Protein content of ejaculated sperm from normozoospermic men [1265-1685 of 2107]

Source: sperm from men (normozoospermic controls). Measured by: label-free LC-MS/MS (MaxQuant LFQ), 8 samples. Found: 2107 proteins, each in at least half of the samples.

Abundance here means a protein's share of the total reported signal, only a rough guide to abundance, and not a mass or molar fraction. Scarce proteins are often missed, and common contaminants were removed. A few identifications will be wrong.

rank,gene,protein_name,abundance (ppm),found_in
1265,LRRC18,Leucine-rich repeat-containing protein 18,100,7/8
1266,SLFNL1,Schlafen-like protein 1,100,8/8
1267,APPL1,DCC-interacting protein 13-alpha,100,7/8
1268,GNPDA1,Glucosamine-6-phosphate deaminase 1,100,5/8
1269,RAP1B/RAP1BL,Ras-related protein Rap-1b,100,5/8
1270,CTSH,Pro-cathepsin H,100,8/8
1271,RTN4,Reticulon-4,100,6/8
1272,PLCZ1,"1-phosphatidylinositol 4,5-bisphosphate phosphodiesterase zeta-1",100,6/8
1273,HSPBP1,Hsp70-binding protein 1,100,6/8
1274,MVP,Major vault protein,100,8/8
1275,IGLL5/IGLC1,Immunoglobulin lambda-like polypeptide 5,100,7/8
1276,FLOT2,Flotillin-2,100,8/8
1277,IST1,IST1 homolog,100,7/8
1278,COPS3,COP9 signalosome complex subunit 3,100,7/8
1279,ACTN1,Alpha-actinin-1,100,8/8
1280,VPS26A,Vacuolar protein sorting-associated protein 26A,100,6/8
1281,NEFH,Neurofilament heavy polypeptide,99,8/8
1282,PTPRS,Receptor-type tyrosine-protein phosphatase S,99,7/8
1283,ADAM29,Disintegrin and metalloproteinase domain-containing protein 29,99,6/8
1284,LSS,Lanosterol synthase,99,8/8
1285,NDUFS3,"NADH dehydrogenase [ubiquinone] iron-sulfur protein 3, mitochondrial",99,5/8
1286,ACY1,Aminoacylase-1,99,6/8
1287,ECI2,Enoyl-CoA delta isomerase 2,98,6/8
1288,RPS27L,Ribosomal protein eS27-like,98,4/8
1289,MVK,Mevalonate kinase,98,7/8
1290,NAXD,ATP-dependent (S)-NAD(P)H-hydrate dehydratase,98,8/8
1291,NUCB2,Nucleobindin-2,97,8/8
1292,ENPP3,Ectonucleotide pyrophosphatase/phosphodiesterase family member 3,97,6/8
1293,AGR2,Anterior gradient protein 2 homolog,97,8/8
1294,GCN1,Stalled ribosome sensor GCN1,97,8/8
1295,ANO7,Anoctamin-7,96,7/8
1296,TRIML1,Probable E3 ubiquitin-protein ligase TRIML1,96,7/8
1297,EPS8L2,Epidermal growth factor receptor kinase substrate 8-like protein 2,96,8/8
1298,TP53TG5,TP53-target gene 5 protein,96,7/8
1299,RTCB,RNA-splicing ligase RtcB homolog,96,8/8
1300,SPAG11B,Sperm-associated antigen 11B,95,5/8
1301,LRG1,Leucine-rich alpha-2-glycoprotein,95,6/8
1302,PURA,Transcriptional activator protein Pur-alpha,95,7/8
1303,EIF3M,Eukaryotic translation initiation factor 3 subunit M,95,7/8
1304,GNAO1,Guanine nucleotide-binding protein G(o) subunit alpha,95,6/8
1305,TMEM38B,Trimeric intracellular cation channel type B,95,5/8
1306,CSRP1,Cysteine and glycine-rich protein 1,95,6/8
1307,PHKB,Phosphorylase b kinase regulatory subunit beta,95,7/8
1308,DEFB126,Beta-defensin 126,94,6/8
1309,COASY,Bifunctional coenzyme A synthase,94,7/8
1310,CHMP4B,Charged multivesicular body protein 4b,94,8/8
1311,RPL8,Large ribosomal subunit protein uL2,94,7/8
1312,SPMIP9,Protein SPMIP9,94,6/8
1313,GPC4,Glypican-4,94,8/8
1314,CIMIP2C,Ciliary microtubule inner protein 2C,94,6/8
1315,ERO1B,ERO1-like protein beta,94,7/8
1316,WDR7,WD repeat-containing protein 7,94,6/8
1317,NAXE,NAD(P)H-hydrate epimerase,93,6/8
1318,CLTA,Clathrin light chain A,93,6/8
1319,RPS4Y1,"Small ribosomal subunit protein eS4, Y isoform 1",93,7/8
1320,ANKRD28,Serine/threonine-protein phosphatase 6 regulatory ankyrin repeat subunit A,93,7/8
1321,UBE2L3,Ubiquitin-conjugating enzyme E2 L3,93,6/8
1322,BOLA2,BolA-like protein 2,93,8/8
1323,CPVL,Probable serine carboxypeptidase CPVL,92,8/8
1324,ALDH4A1,"Delta-1-pyrroline-5-carboxylate dehydrogenase, mitochondrial",92,7/8
1325,PPP2R2A,Serine/threonine-protein phosphatase 2A 55 kDa regulatory subunit B alpha isoform,92,7/8
1326,ATP6V1E1,V-type proton ATPase subunit E 1,92,7/8
1327,PPIL3,Peptidyl-prolyl cis-trans isomerase-like 3,92,5/8
1328,NDUFA9,"NADH dehydrogenase [ubiquinone] 1 alpha subcomplex subunit 9, mitochondrial",92,7/8
1329,CIB1,Calcium and integrin-binding protein 1,92,7/8
1330,WIPI2,WD repeat domain phosphoinositide-interacting protein 2,92,8/8
1331,ATP6AP2,Renin receptor,91,6/8
1332,SLC44A5,Choline transporter-like protein 5,91,8/8
1333,UBXN11,UBX domain-containing protein 11,91,7/8
1334,MUC15,Mucin-15,91,4/8
1335,CFAP58,Cilia- and flagella-associated protein 58,91,7/8
1336,ZBTB43,Zinc finger and BTB domain-containing protein 43,91,7/8
1337,ARF5,ADP-ribosylation factor 5,91,6/8
1338,DNAJC3,DnaJ homolog subfamily C member 3,91,8/8
1339,TSKS,Testis-specific serine kinase substrate,91,7/8
1340,SEC61A1,Protein transport protein Sec61 subunit alpha isoform 1,90,6/8
1341,EEA1,Early endosome antigen 1,90,8/8
1342,NPLOC4,Nuclear protein localization protein 4 homolog,90,6/8
1343,BAG2,BAG family molecular chaperone regulator 2,90,8/8
1344,VCL,Vinculin,90,8/8
1345,EFHD2,EF-hand domain-containing protein D2,90,7/8
1346,EIF3A,Eukaryotic translation initiation factor 3 subunit A,90,8/8
1347,SSMEM1,Serine-rich single-pass membrane protein 1,89,6/8
1348,DGUOK,"Deoxyguanosine kinase, mitochondrial",89,4/8
1349,CDK5,Cyclin-dependent kinase 5,89,6/8
1350,TSNAX,Translin-associated protein X,89,7/8
1351,EIF3B,Eukaryotic translation initiation factor 3 subunit B,89,8/8
1352,VPS28,Vacuolar protein sorting-associated protein 28 homolog,89,6/8
1353,UGGT1,UDP-glucose:glycoprotein glucosyltransferase 1,89,6/8
1354,GYS1,"Glycogen [starch] synthase, muscle",88,7/8
1355,TPT1,Translationally-controlled tumor protein,88,5/8
1356,TNPO1,Transportin-1,88,7/8
1357,TAGLN2,Transgelin-2,88,4/8
1358,LONP1,"Lon protease homolog, mitochondrial",88,8/8
1359,CTNNB1,Catenin beta-1,88,7/8
1360,CFAP206,Cilia- and flagella-associated protein 206,88,5/8
1361,ANKFY1,Rabankyrin-5,87,8/8
1362,PPME1,Protein phosphatase methylesterase 1,87,7/8
1363,PPP4R1,Serine/threonine-protein phosphatase 4 regulatory subunit 1,87,7/8
1364,GPD2,"Glycerol-3-phosphate dehydrogenase, mitochondrial",87,8/8
1365,RPL28,Large ribosomal subunit protein eL28,87,7/8
1366,GMDS,"GDP-mannose 4,6 dehydratase",87,7/8
1367,GART,Trifunctional purine biosynthetic protein adenosine-3,87,7/8
1368,ADSS2,Adenylosuccinate synthetase isozyme 2,86,6/8
1369,CKAP5,Cytoskeleton-associated protein 5,86,8/8
1370,EIF3G,Eukaryotic translation initiation factor 3 subunit G,86,8/8
1371,LAMC1,Laminin subunit gamma-1,86,8/8
1372,TOMM6,Mitochondrial import receptor subunit TOM6 homolog,86,7/8
1373,CUL5,Cullin-5,86,7/8
1374,SPATA31D3,Spermatogenesis-associated protein 31D3,86,7/8
1375,LEMD1,LEM domain-containing protein 1,86,6/8
1376,IFT27,Intraflagellar transport protein 27 homolog,86,6/8
1377,RPL35,Large ribosomal subunit protein uL29,85,5/8
1378,MICAL1,[F-actin]-monooxygenase MICAL1,85,7/8
1379,SUN3,SUN domain-containing protein 3,85,5/8
1380,AP3B1,AP-3 complex subunit beta-1,85,8/8
1381,AAK1,AP2-associated protein kinase 1,85,8/8
1382,DCTN5,Dynactin subunit 5,85,6/8
1383,TXNDC2,Thioredoxin domain-containing protein 2,85,8/8
1384,SPATC1,Speriolin,85,7/8
1385,ASAH1,Acid ceramidase,84,5/8
1386,LGALS1,Galectin-1,84,7/8
1387,MAP2K1,Dual specificity mitogen-activated protein kinase kinase 1,84,8/8
1388,CARM1,Histone-arginine methyltransferase CARM1,84,8/8
1389,HACL1,2-hydroxyacyl-CoA lyase 1,84,7/8
1390,RAB23,Ras-related protein Rab-23,84,6/8
1391,GMPR2,GMP reductase 2,84,6/8
1392,CHORDC1,Cysteine and histidine-rich domain-containing protein 1,83,8/8
1393,RAP1GDS1,Rap1 GTPase-GDP dissociation stimulator 1,83,8/8
1394,TIMP2,Metalloproteinase inhibitor 2,83,5/8
1395,UNC45A,Protein unc-45 homolog A,83,8/8
1396,IZUMO1,Izumo sperm-egg fusion protein 1,83,5/8
1397,AP2M1,AP-2 complex subunit mu,83,7/8
1398,TEX46,Testis-expressed protein 46,83,6/8
1399,MMUT,"Methylmalonyl-CoA mutase, mitochondrial",83,7/8
1400,CCDC81,Coiled-coil domain-containing protein 81,82,7/8
1401,RABAC1,Prenylated Rab acceptor protein 1,82,5/8
1402,ADAM7,Disintegrin and metalloproteinase domain-containing protein 7,82,5/8
1403,SDF2L1,Stromal cell-derived factor 2-like protein 1,82,6/8
1404,PPP2R1B,Serine/threonine-protein phosphatase 2A 65 kDa regulatory subunit A beta isoform,82,5/8
1405,CCDC40,Coiled-coil domain-containing protein 40,82,7/8
1406,MYO1B,Unconventional myosin-Ib,82,8/8
1407,RSPH1,Radial spoke head 1 homolog,81,7/8
1408,PRSS21,Testisin,81,7/8
1409,PALS1,Protein PALS1,81,8/8
1410,CPD,Carboxypeptidase D,81,7/8
1411,SERPINC1,Antithrombin-III,81,7/8
1412,GSDMD,Gasdermin-D,81,4/8
1413,TP53I11,Tumor protein p53-inducible protein 11,81,4/8
1414,TMOD3,Tropomodulin-3,80,7/8
1415,SEPTIN12,Septin-12,80,6/8
1416,SEC13,Protein SEC13 homolog,80,7/8
1417,DNAH1,Dynein axonemal heavy chain 1,80,8/8
1418,CIAPIN1,Anamorsin,80,7/8
1419,TKTL1,Transketolase-like protein 1,80,8/8
1420,XPOT,Exportin-T,80,6/8
1421,ATP6V1E2,V-type proton ATPase subunit E 2,80,6/8
1422,KRT18,"Keratin, type I cytoskeletal 18",79,6/8
1423,DDX19B/DDX19A,ATP-dependent RNA helicase DDX19B,79,7/8
1424,SPMIP5,Sperm-associated microtubule inner protein 5,79,6/8
1425,AIFM1,"Apoptosis-inducing factor 1, mitochondrial",79,7/8
1426,IDI1,Isopentenyl-diphosphate Delta-isomerase 1,79,5/8
1427,DMAC2L,"ATP synthase subunit s, mitochondrial",79,5/8
1428,RALA,Ras-related protein Ral-A,78,5/8
1429,HAGH,"Hydroxyacylglutathione hydrolase, mitochondrial",78,7/8
1430,SORT1,Sortilin,78,6/8
1431,CRYZ,Quinone oxidoreductase,78,6/8
1432,SLC9B1,Sodium/hydrogen exchanger 9B1,78,5/8
1433,ASS1,Argininosuccinate synthase,78,7/8
1434,NIBAN2,Protein Niban 2,77,6/8
1435,ACAD11,Acyl-CoA dehydrogenase family member 11,77,6/8
1436,ISCU,Iron-sulfur cluster assembly enzyme ISCU,77,6/8
1437,PDXDC1,Pyridoxal-dependent decarboxylase domain-containing protein 1,77,7/8
1438,RPS23,Small ribosomal subunit protein uS12,77,7/8
1439,MROH7,Maestro heat-like repeat-containing protein family member 7,77,6/8
1440,YKT6,Synaptobrevin homolog YKT6,77,8/8
1441,IBA57,"Iron-sulfur cluster assembly factor IBA57, mitochondrial",77,6/8
1442,SRP72,Signal recognition particle subunit SRP72,76,6/8
1443,AP1M2,AP-1 complex subunit mu-2,76,7/8
1444,WDR64,WD repeat-containing protein 64,76,5/8
1445,UMOD,Uromodulin,76,4/8
1446,ACAD8,"Isobutyryl-CoA dehydrogenase, mitochondrial",76,6/8
1447,CFAP70,Cilia- and flagella-associated protein 70,75,5/8
1448,CNOT1,CCR4-NOT transcription complex subunit 1,75,5/8
1449,CRABP2,Cellular retinoic acid-binding protein 2,75,8/8
1450,NAP1L1,Nucleosome assembly protein 1-like 1,75,6/8
1451,IDH2,"Isocitrate dehydrogenase [NADP], mitochondrial",75,8/8
1452,SAR1A,Small COPII coat GTPase SAR1A,75,7/8
1453,NAPRT,Nicotinate phosphoribosyltransferase,75,6/8
1454,NDUFB11,"NADH dehydrogenase [ubiquinone] 1 beta subcomplex subunit 11, mitochondrial",75,5/8
1455,PDLIM5,PDZ and LIM domain protein 5,75,8/8
1456,ANKRD45,Ankyrin repeat domain-containing protein 45,75,5/8
1457,ALMS1,Centrosome-associated protein ALMS1,75,7/8
1458,CHMP6,Charged multivesicular body protein 6,75,6/8
1459,NEDD4L,E3 ubiquitin-protein ligase NEDD4-like,74,8/8
1460,TWF1,Twinfilin-1,74,8/8
1461,SARS1,"Serine--tRNA ligase, cytoplasmic",74,6/8
1462,DHODH,"Dihydroorotate dehydrogenase (quinone), mitochondrial",74,6/8
1463,RPL14,Large ribosomal subunit protein eL14,74,5/8
1464,RAB25,Ras-related protein Rab-25,74,7/8
1465,AHSA1,Activator of 90 kDa heat shock protein ATPase homolog 1,74,7/8
1466,NADK2,"NAD kinase 2, mitochondrial",74,7/8
1467,PBDC1,Protein PBDC1,74,6/8
1468,PSEN1,Presenilin-1,74,8/8
1469,ADGB,Androglobin,74,5/8
1470,COL18A1,Collagen alpha-1(XVIII) chain,74,7/8
1471,TSC22D4,TSC22 domain family protein 4,74,6/8
1472,LRRIQ4,Leucine-rich repeat and IQ domain-containing protein 4,73,5/8
1473,ALDH1A2,Retinal dehydrogenase 2,73,7/8
1474,DNAJA1,DnaJ homolog subfamily A member 1,73,8/8
1475,CFAP47,Cilia- and flagella-associated protein 47,73,7/8
1476,EXOC5,Exocyst complex component 5,73,6/8
1477,SPCS1,Signal peptidase complex subunit 1,72,5/8
1478,ISOC1,Isochorismatase domain-containing protein 1,72,5/8
1479,ATP6V1D,V-type proton ATPase subunit D,72,6/8
1480,EPHX1,Epoxide hydrolase 1,72,6/8
1481,TTC29,Tetratricopeptide repeat protein 29,72,6/8
1482,RHOG,Rho-related GTP-binding protein RhoG,72,7/8
1483,DCTN4,Dynactin subunit 4,72,8/8
1484,AGL,Glycogen debranching enzyme,71,8/8
1485,TEX53,Testis-expressed protein 53,71,5/8
1486,SCAMP4,Secretory carrier-associated membrane protein 4,71,6/8
1487,TNFSF10,Tumor necrosis factor ligand superfamily member 10,71,5/8
1488,RELA,Transcription factor p65,71,8/8
1489,SPATA31D1,Spermatogenesis-associated protein 31D1,71,7/8
1490,RAB21,Ras-related protein Rab-21,71,6/8
1491,ODAD4,Outer dynein arm-docking complex subunit 4,70,6/8
1492,ABHD16A,Phosphatidylserine lipase ABHD16A,70,6/8
1493,SLC26A8,Testis anion transporter 1,70,6/8
1494,ANXA13,Annexin A13,70,5/8
1495,DGKA,Diacylglycerol kinase alpha,70,7/8
1496,PLA2G6,85/88 kDa calcium-independent phospholipase A2,70,7/8
1497,PREP,Prolyl endopeptidase,70,6/8
1498,HDAC11,Histone deacetylase 11,70,6/8
1499,SH3GL3,Endophilin-A3,70,7/8
1500,LIPE,Hormone-sensitive lipase,69,8/8
1501,COG5,Conserved oligomeric Golgi complex subunit 5,69,7/8
1502,FGL1,Fibrinogen-like protein 1,69,4/8
1503,TBCB,Tubulin-folding cofactor B,69,7/8
1504,TPP1,Tripeptidyl-peptidase 1,69,5/8
1505,UBA7,Ubiquitin-like modifier-activating enzyme 7,69,7/8
1506,RPS19,Small ribosomal subunit protein eS19,68,6/8
1507,ACADSB,"Short/branched chain specific acyl-CoA dehydrogenase, mitochondrial",68,7/8
1508,TMEM53,Transmembrane protein 53,68,7/8
1509,LACTB2,Endoribonuclease LACTB2,68,6/8
1510,NIT2,Omega-amidase NIT2,68,6/8
1511,CBY2,Protein chibby homolog 2,68,8/8
1512,ASMTL,Probable bifunctional dTTP/UTP pyrophosphatase/methyltransferase protein,68,7/8
1513,RANGAP1,Ran GTPase-activating protein 1,68,6/8
1514,GLRX,Glutaredoxin-1,68,6/8
1515,EEFSEC,Selenocysteine-specific elongation factor,68,7/8
1516,PDXK,Pyridoxal kinase,67,6/8
1517,PITHD1,PITH domain-containing protein 1,67,4/8
1518,TUBA4A,Tubulin alpha-4A chain,67,5/8
1519,CARHSP1,Calcium-regulated heat-stable protein 1,67,5/8
1520,PREB,Guanine nucleotide-exchange factor SEC12,67,5/8
1521,RAB35,Ras-related protein Rab-35,67,5/8
1522,BLVRA,Biliverdin reductase A,67,5/8
1523,AP2S1,AP-2 complex subunit sigma,67,6/8
1524,HGS,Hepatocyte growth factor-regulated tyrosine kinase substrate,67,7/8
1525,TXNRD1,"Thioredoxin reductase 1, cytoplasmic",66,7/8
1526,FAM24A,Protein FAM24A,66,5/8
1527,RBX1,E3 ubiquitin-protein ligase RBX1,66,6/8
1528,ZMYND12,Zinc finger MYND domain-containing protein 12,66,7/8
1529,RCAN3,Calcipressin-3,66,6/8
1530,CYCS,Cytochrome c,65,5/8
1531,SGTA,Small glutamine-rich tetratricopeptide repeat-containing protein alpha,65,6/8
1532,DNAJA3,"DnaJ homolog subfamily A member 3, mitochondrial",65,6/8
1533,EIF5B,Eukaryotic translation initiation factor 5B,65,7/8
1534,C16orf95,Chromosome 16 open reading frame 95,65,6/8
1535,PPCS,Phosphopantothenate--cysteine ligase,65,6/8
1536,SVIP,Small VCP/p97-interacting protein,65,6/8
1537,MTX1,Metaxin-1,65,8/8
1538,PMVK,Phosphomevalonate kinase,64,6/8
1539,AGT,Angiotensinogen,64,7/8
1540,PTPN6,Tyrosine-protein phosphatase non-receptor type 6,64,8/8
1541,WFDC2,WAP four-disulfide core domain protein 2,64,5/8
1542,ADAMTS1,A disintegrin and metalloproteinase with thrombospondin motifs 1,64,4/8
1543,SNX1,Sorting nexin-1,64,8/8
1544,GNE,Bifunctional UDP-N-acetylglucosamine 2-epimerase/N-acetylmannosamine kinase,64,7/8
1545,RABGAP1,Rab GTPase-activating protein 1,64,7/8
1546,GET3,ATPase GET3,64,5/8
1547,PM20D2,Xaa-Arg dipeptidase,63,7/8
1548,GDPD1,Lysophospholipase D GDPD1,63,4/8
1549,NAT1,Arylamine N-acetyltransferase 1,63,7/8
1550,FDXR,"NADPH:adrenodoxin oxidoreductase, mitochondrial",63,7/8
1551,CFAP44,Cilia- and flagella-associated protein 44,63,5/8
1552,GARIN5B,Golgi-associated RAB2 interactor protein 5B,63,8/8
1553,GLIPR1L1,GLIPR1-like protein 1,63,5/8
1554,ARL4A,ADP-ribosylation factor-like protein 4A,63,5/8
1555,GSTM2,Glutathione S-transferase Mu 2,63,6/8
1556,FBLN2,Fibulin-2,63,4/8
1557,TEX11,Testis-expressed protein 11,62,6/8
1558,MOSPD3,Motile sperm domain-containing protein 3,62,7/8
1559,SCAMP3,Secretory carrier-associated membrane protein 3,62,6/8
1560,HSD17B4,Peroxisomal multifunctional enzyme type 2,62,8/8
1561,PRKCD,Protein kinase C delta type,62,8/8
1562,CCDC65,Dynein regulatory complex subunit 2,62,5/8
1563,CTPS2,CTP synthase 2,62,6/8
1564,CFAP43,Cilia- and flagella-associated protein 43,62,7/8
1565,SH3BGRL3,SH3 domain-binding glutamic acid-rich-like protein 3,61,7/8
1566,NEK9,Serine/threonine-protein kinase Nek9,61,6/8
1567,EML4,Echinoderm microtubule-associated protein-like 4,61,7/8
1568,GFUS,GDP-L-fucose synthase,61,6/8
1569,GPRC5C,G-protein coupled receptor family C group 5 member C,61,6/8
1570,CYRIB,CYFIP-related Rac1 interactor B,61,4/8
1571,RANBP1,Ran-specific GTPase-activating protein,61,4/8
1572,COPS8,COP9 signalosome complex subunit 8,61,6/8
1573,ERGIC3,Endoplasmic reticulum-Golgi intermediate compartment protein 3,61,6/8
1574,KIF13B,Kinesin-like protein KIF13B,60,8/8
1575,STAT5B/STAT5A,Signal transducer and activator of transcription 5B,60,8/8
1576,GSTT2B/GSTT2,Glutathione S-transferase theta-2B,60,4/8
1577,CFAP251,Cilia- and flagella-associated protein 251,60,6/8
1578,AFG3L2,Mitochondrial inner membrane m-AAA protease component AFG3L2,60,7/8
1579,KIF5C,Kinesin heavy chain isoform 5C,60,8/8
1580,AGTRAP,Type-1 angiotensin II receptor-associated protein,60,4/8
1581,ACTR10,Actin-related protein 10,60,7/8
1582,COTL1,Coactosin-like protein,60,4/8
1583,MAGED2,Melanoma-associated antigen D2,60,5/8
1584,TNPO2,Transportin-2,60,5/8
1585,SEPTIN2,Septin-2,59,6/8
1586,COPG2,Coatomer subunit gamma-2,59,4/8
1587,RO60,RNA-binding protein RO60,59,6/8
1588,CSNK1A1,Casein kinase I isoform alpha,59,6/8
1589,PTER,N-acetyltaurine hydrolase,59,7/8
1590,MYCBP,c-Myc-binding protein,59,6/8
1591,RPS17,Small ribosomal subunit protein eS17,58,6/8
1592,NUDT4,Diphosphoinositol polyphosphate phosphohydrolase 2,58,5/8
1593,HIP1,Huntingtin-interacting protein 1,58,6/8
1594,NT5C2,Cytosolic purine 5'-nucleotidase,58,6/8
1595,CRISP3,Cysteine-rich secretory protein 3,58,6/8
1596,GCLC,Glutamate--cysteine ligase catalytic subunit,58,7/8
1597,CFAP53,Cilia- and flagella-associated protein 53,58,6/8
1598,GNL1,Guanine nucleotide-binding protein-like 1,58,6/8
1599,NAE1,NEDD8-activating enzyme E1 regulatory subunit,58,6/8
1600,PITPNA,Phosphatidylinositol transfer protein alpha isoform,58,4/8
1601,CTTN,Src substrate cortactin,57,6/8
1602,TPD52,Tumor protein D52,57,7/8
1603,GSK3B,Glycogen synthase kinase-3 beta,57,5/8
1604,CAPS,Calcyphosin,57,7/8
1605,DRC3,Dynein regulatory complex subunit 3,57,7/8
1606,TOLLIP,Toll-interacting protein,57,6/8
1607,FBXO2,F-box only protein 2,57,5/8
1608,USP9X,Ubiquitin carboxyl-terminal hydrolase 9X,57,8/8
1609,NAGLU,Alpha-N-acetylglucosaminidase,57,5/8
1610,SELENOP,Selenoprotein P,57,7/8
1611,TP53I3,Quinone oxidoreductase PIG3,57,8/8
1612,UBE4A,Ubiquitin conjugation factor E4 A,56,7/8
1613,TMED5,Transmembrane emp24 domain-containing protein 5,56,6/8
1614,SLC26A3,Chloride anion exchanger,56,6/8
1615,GSTT1,Glutathione S-transferase theta-1,56,4/8
1616,ODAD1,Outer dynein arm-docking complex subunit 1,56,6/8
1617,VPS29,Vacuolar protein sorting-associated protein 29,56,4/8
1618,AKT1,RAC-alpha serine/threonine-protein kinase,56,6/8
1619,SYNGR1,Synaptogyrin-1,56,5/8
1620,FKBP8,Peptidyl-prolyl cis-trans isomerase FKBP8,56,6/8
1621,MARCKS,Myristoylated alanine-rich C-kinase substrate,56,7/8
1622,PPIL6,Probable inactive peptidyl-prolyl cis-trans isomerase-like 6,56,6/8
1623,ELP1,Elongator complex protein 1,56,8/8
1624,CMPK2,"UMP-CMP kinase 2, mitochondrial",56,7/8
1625,PDCD4,Programmed cell death protein 4,55,6/8
1626,NUP62,Nuclear pore glycoprotein p62,55,5/8
1627,GBF1,Golgi-specific brefeldin A-resistance guanine nucleotide exchange factor 1,55,6/8
1628,KPNA1,Importin subunit alpha-5,55,7/8
1629,NACA,Nascent polypeptide-associated complex subunit alpha,55,5/8
1630,PPM1B,Protein phosphatase 1B,54,6/8
1631,PFN3,Profilin-3,54,6/8
1632,PDE10A,"cAMP and cAMP-inhibited cGMP 3',5'-cyclic phosphodiesterase 10A",54,6/8
1633,CAD,Multifunctional protein CAD,54,8/8
1634,NDUFV1,"NADH dehydrogenase [ubiquinone] flavoprotein 1, mitochondrial",54,4/8
1635,IGLC3/IGLC2/IGLC6/…,Immunoglobulin lambda constant 3,54,4/8
1636,FXR1,RNA-binding protein FXR1,54,6/8
1637,C10orf62,Uncharacterized protein C10orf62,54,4/8
1638,DDX3X,ATP-dependent RNA helicase DDX3X,54,7/8
1639,DUOX1,Dual oxidase 1,54,5/8
1640,PLOD3,Multifunctional procollagen lysine hydroxylase and glycosyltransferase LH3,54,6/8
1641,DBNL,Drebrin-like protein,54,6/8
1642,NDUFV2,"NADH dehydrogenase [ubiquinone] flavoprotein 2, mitochondrial",54,5/8
1643,HDLBP,Vigilin,54,8/8
1644,CFAP157,Cilia- and flagella-associated protein 157,54,7/8
1645,EIF3D,Eukaryotic translation initiation factor 3 subunit D,53,5/8
1646,RAB4B,Ras-related protein Rab-4B,53,4/8
1647,KPNA3,Importin subunit alpha-4,53,6/8
1648,CCDC39,Coiled-coil domain-containing protein 39,53,6/8
1649,EIF2B4,Translation initiation factor eIF2B subunit delta,53,7/8
1650,DNAL1,Dynein axonemal light chain 1,53,6/8
1651,CRTAC1,Cartilage acidic protein 1,53,5/8
1652,A0A1W2PNV4,Actin-related protein 2/3 complex subunit 1A,53,5/8
1653,PAFAH1B2,Platelet-activating factor acetylhydrolase IB subunit alpha2,53,6/8
1654,CXorf66,Uncharacterized protein CXorf66,53,5/8
1655,CPTP,Ceramide-1-phosphate transfer protein,53,6/8
1656,DYNC1I2,Cytoplasmic dynein 1 intermediate chain 2,53,5/8
1657,IFT56,Intraflagellar transport protein 56,52,6/8
1658,SEC23B,Protein transport protein Sec23B,52,7/8
1659,DYNC1LI1,Cytoplasmic dynein 1 light intermediate chain 1,52,8/8
1660,DCUN1D1,DCN1-like protein 1,52,6/8
1661,THSD4,Thrombospondin type-1 domain-containing protein 4,52,6/8
1662,LYPLA2,Acyl-protein thioesterase 2,52,4/8
1663,ATP1B1,Sodium/potassium-transporting ATPase subunit beta-1,52,6/8
1664,PHTF1,Protein PHTF1,52,5/8
1665,STRADA,STE20-related kinase adapter protein alpha,52,5/8
1666,PHPT1,14 kDa phosphohistidine phosphatase,52,7/8
1667,GAMT,Guanidinoacetate N-methyltransferase,52,5/8
1668,MTOR,Serine/threonine-protein kinase mTOR,52,7/8
1669,CAPN2,Calpain-2 catalytic subunit,52,7/8
1670,UFM1,Ubiquitin-fold modifier 1,52,4/8
1671,ATG3,Ubiquitin-like-conjugating enzyme ATG3,52,6/8
1672,LRRC47,Leucine-rich repeat-containing protein 47,52,6/8
1673,TBC1D24,TBC1 domain family member 24,52,6/8
1674,TUBB8/TUBB8B,Tubulin beta-8 chain,52,4/8
1675,EFHB,EF-hand domain-containing family member B,52,6/8
1676,SEMA3C,Semaphorin-3C,51,6/8
1677,WDR11,WD repeat-containing protein 11,51,8/8
1678,RELCH,RAB11-binding protein RELCH,51,6/8
1679,KLC4,Kinesin light chain 4,51,7/8
1680,NDUFA10,"NADH dehydrogenase [ubiquinone] 1 alpha subcomplex subunit 10, mitochondrial",51,5/8
1681,SEC31A,Protein transport protein Sec31A,51,6/8
1682,AP3M1,AP-3 complex subunit mu-1,51,5/8
1683,ARSA,Arylsulfatase A,51,6/8
1684,MAPRE1,Microtubule-associated protein RP/EB family member 1,51,5/8
1685,SEMA3F,Semaphorin-3F,50,4/8